Title: Caenorhabditis elegans fahd-1 (Oxaloacetate tautomerase fahd-1, mitochondrial)

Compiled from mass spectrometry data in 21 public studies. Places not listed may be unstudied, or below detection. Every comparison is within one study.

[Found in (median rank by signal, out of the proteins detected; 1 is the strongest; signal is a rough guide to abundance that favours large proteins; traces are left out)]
whole body  #1600 of 5100 (7 studies, 540 to 2900)
dauer larva  #1500 of 3100 (1 study)
larva  #1700 of 3300 (1 study)
whole organism  #2000 of 4500 (5 studies, 1300 to 2600)
young adult  #2200 of 4900 (1 study)
whole animal  #2200 of 4700 (4 studies, 1400 to 2900)
L4 larva  #3100 of 6000 (1 study)

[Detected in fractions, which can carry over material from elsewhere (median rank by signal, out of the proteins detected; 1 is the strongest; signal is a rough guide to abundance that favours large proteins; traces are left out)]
whole-animal lysate, soluble fraction  #1100 of 4000 (1 study)

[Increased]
insoluble fraction of lysate from non-synchronized hsp-17 deletion Caenorhabditis elegans heated at 37 °C; added Sip1 vs no added chaperone: 2.5× (n=4)
whole adult C. elegans worms; day 5 vs day 1 of adulthood, wild type: 2.3× (n=4)

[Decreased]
insoluble protein aggregates from Caenorhabditis elegans; day 6 vs day 0, wild type: 1.9× (n=3)

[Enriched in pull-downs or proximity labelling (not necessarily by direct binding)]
antiserum co-immunoprecipitations from lysate of mixed-stage Caenorhabditis elegans worms; Sip1 pull-down vs pre-immune serum control, at 20 °C: quantified only in Sip1 20 °C (n=3)

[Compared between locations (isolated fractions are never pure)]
Caenorhabditis elegans; gonad vs intestine, tissue pooled from five worms: 1.6× lower (n=4)